Title: Box C/D snoRNA protein 1 (I79_021829), Cricetulus griseus [G3IDP6]

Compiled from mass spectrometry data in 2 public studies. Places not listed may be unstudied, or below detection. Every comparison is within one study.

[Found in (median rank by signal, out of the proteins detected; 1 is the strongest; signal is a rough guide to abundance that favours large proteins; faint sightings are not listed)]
CHO-K1GS cells | #3300 of 4700 (1 study)
CHO-K1 cells | #3500 of 5500 (1 study)

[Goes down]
stationary phase (168 h) vs exponential growth phase (96 h) [non-antibody-producing CHO-K1GS cells grown in shake-flask culture]: quantified only in Exponential (n=4)